dapD (2,3,4,5-tetrahydropyridine-2,6-dicarboxylate N-succinyltransferase) in Pseudomonas putida

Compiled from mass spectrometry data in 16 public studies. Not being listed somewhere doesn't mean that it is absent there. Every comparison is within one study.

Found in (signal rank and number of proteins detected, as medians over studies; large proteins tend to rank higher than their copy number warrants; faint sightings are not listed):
cultured cells [#280 of 2000 (16 studies, middle half 230 to 350)]

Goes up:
CRISPRi of PP_0813, PP_0814, PP_1769 vs control strain — Pseudomonas putida KT2440 isoprenol-producing CRISPRi strains — 1.7x (n=3)

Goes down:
48 h vs 8 h in deepwell plates — Pseudomonas putida KT2440 engineered strain 2595 — 2.2x (n=3)